LMNB1 Lamin B1 in Macaca fascicularis

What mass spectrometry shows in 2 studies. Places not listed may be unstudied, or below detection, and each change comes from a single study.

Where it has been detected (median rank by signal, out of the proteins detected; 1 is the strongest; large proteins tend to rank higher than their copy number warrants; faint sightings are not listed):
  spinal cord [no. 1700 of 5200 (1 study)]
  liver [no. 1700 of 4300 (1 study)]
  cerebral cortex [no. 1900 of 5300 (1 study)]